Rattus norvegicus Tryptophan--tRNA ligase, cytoplasmic (Wars1)

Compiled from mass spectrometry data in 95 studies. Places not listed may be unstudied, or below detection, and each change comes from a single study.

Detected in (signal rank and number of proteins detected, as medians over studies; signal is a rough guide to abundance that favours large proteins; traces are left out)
* INS-1E cells	#170 of 6300 (2 studies, 150 to 190)
* PC12 cells	#260 of 3600 (3 studies, 130 to 530)
* INS-1 cells	#390 of 5000 (1 study)
* NR8383 cells	#340 of 3700 (2 studies, 330 to 340)
* cardiac fibroblasts	#300 of 2800 (1 study)
* trigeminal ganglion	#440 of 4800 (1 study)
* cultured neuronal cells	#510 of 6300 (1 study)
* frontal cortex	#540 of 5800 (2 studies, 420 to 650)
* lung	#510 of 5100 (3 studies, 470 to 620)
* cerebellar white matter	#500 of 4900 (1 study)
* INS-1 832/13 cells	#420 of 3200 (1 study)
* neurointermediate lobe of pituitary	#700 of 7800 (1 study)
* cardiomyocytes	#460 of 3000 (3 studies, 430 to 1400)
* medial prefrontal cortex	#570 of 4500 (1 study)
* spinal cord	#630 of 5500 (4 studies, 360 to 960)
* spinal dorsal horn	#370 of 1700 (1 study)
* cortical neurons	#620 of 4700 (1 study)
* RCS cells	#570 of 3400 (1 study)
* oligodendrocyte precursor cells	#590 of 3400 (1 study)
* right atrium	#800 of 5700 (1 study)
* left atrium	#810 of 5600 (1 study)
* cerebellum molecular layer	#780 of 5100 (1 study)
* neocortex	#630 of 3300 (1 study)
* astrocytes	#530 of 2200 (2 studies, 450 to 600)
* NR8383 macrophages	#410 of 1300 (1 study)
* lateral septum	#700 of 3800 (1 study)
* hippocampus	#750 of 4200 (10 studies, middle half 670 to 940)
* spleen	#600 of 2600 (1 study)
* heart primordium	#1000 of 7200 (1 study)
* nucleus accumbens	#930 of 5900 (2 studies, 610 to 1300)
* primitive heart tube	#1000 of 7100 (1 study)
* medial amygdala	#820 of 4500 (1 study)
* brain	#660 of 2800 (7 studies, 470 to 720)
* left ventricle	#920 of 5400 (1 study)
* prostate	#780 of 3900 (1 study)
* visual cortex	#560 of 1900 (1 study)
* cardiomyocyte-neuron co-culture	#650 of 2500 (1 study)
* heart ventricle	#610 of 2100 (1 study)
* right ventricle	#960 of 5300 (1 study)
* testis	#820 of 3000 (4 studies, 730 to 1000)
* submandibular gland	#1100 of 4700 (1 study)
* bone marrow mesenchymal stromal cells	#1300 of 7300 (1 study)
* thymus	#980 of 3800 (1 study)
* biotube graft	#670 of 1600 (1 study)
* heart	#1100 of 4100 (10 studies, middle half 960 to 1300)
* kidney	#1100 of 4000 (6 studies, 970 to 1900)
* ovary	#900 of 2400 (1 study)
* heart left ventricle	#1100 of 3300 (4 studies, 540 to 1900)
* colon	#800 of 1800 (1 study)
* skeletal muscle	#1000 of 2600 (2 studies, 810 to 1200)
* C6 cells	#650 of 1100 (2 studies, 380 to 930)
* liver	#1200 of 3300 (11 studies, middle half 1100 to 1400)
* plantaris muscle	#710 of 1100 (1 study)
* bronchoalveolar lavage fluid	#720 of 1100 (1 study)
* muscle	#940 of 1400 (1 study)
* urine	#1100 of 1900 (1 study)
* cochlea	#1200 of 2000 (1 study)
* cerebral cortex	#1800 of 3900 (1 study)
* atrial cardiomyocytes	#2000 of 4400 (1 study)
* glomerulus	#2500 of 6200 (1 study)
* kidney tubules	#2900 of 5900 (1 study)

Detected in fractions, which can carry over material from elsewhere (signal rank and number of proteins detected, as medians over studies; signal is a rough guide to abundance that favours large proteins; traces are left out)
* INS-1E cells, cytoplasm	#72 of 6800 (1 study)
* PC12 cells, culture medium	#160 of 1900 (1 study)
* NR8383 cells, culture medium	#190 of 780 (1 study)
* prefrontal cortex, cytosol	#290 of 1200 (2 studies)
* cultured neuronal cells, culture medium	#480 of 2900 (1 study)
* cultured neurons, membranes	#460 of 2300 (1 study)
* frontal cortex, synaptosomes	#920 of 6700 (1 study)
* hippocampus, synaptoneurosomes	#1000 of 3800 (1 study)
* L6 myoblasts, membranes	#1800 of 6200 (1 study)

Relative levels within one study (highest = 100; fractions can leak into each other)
* lung 100, brain 77, spleen 65, testis 62, down to liver 32
* lung 100, testis 56, kidney 48, skeletal muscle 45
* fractions of INS-1E cells: cytoplasm 100, whole 38, membranes 1, nucleus 1

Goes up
* 3 days of differentiation vs undifferentiated myoblasts [membrane-enriched fraction of rat L6 myoblast cell line differentiated into myotubes]: 1.5x (n=3)
* 7-day myotubes vs undifferentiated myoblasts [membrane-enriched fraction of rat L6 myoblast cell line differentiated into myotubes]: 2.4x (n=3)

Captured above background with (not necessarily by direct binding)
* AKAP2 immunoprecipitation vs control IgG [anti-AKAP2 immunoprecipitations from primary rat cardiac fibroblasts]: 2.2x (n=3)

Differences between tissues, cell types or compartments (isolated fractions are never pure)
* brain vs liver [Rattus norvegicus]: 2.2x higher (n=3)
* cytoplasm vs total lysate [Rattus norvegicus INS-1E cells]: 2x higher (n=3)
* membrane fraction vs total lysate [Rattus norvegicus INS-1E cells]: 44x lower (n=3)
* nucleus vs total lysate [Rattus norvegicus INS-1E cells]: 37x lower (n=3)
* kidney vs lung [Rattus norvegicus]: 2.1x lower (n=8, technical repeats)
* liver vs brain [Rattus norvegicus]: 2.5x lower (n=8, technical repeats)
* lung vs kidney [Rattus norvegicus]: 1.9x higher (n=4)
* testis vs liver, both fresh frozen [Rattus norvegicus]: 2x higher (n=4)
* testis vs liver [Rattus norvegicus]: 1.8x higher (n=3)